== HCE1 – Metalloendopeptidase in Salmo salar ==

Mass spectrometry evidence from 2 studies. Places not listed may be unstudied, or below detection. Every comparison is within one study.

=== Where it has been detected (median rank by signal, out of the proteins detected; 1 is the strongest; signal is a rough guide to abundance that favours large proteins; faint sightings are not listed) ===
skin mucus	no. 500 of 860 (1 study)
pituitary gland	no. 3100 of 9400 (1 study)
telencephalon	no. 5100 of 9700 (1 study)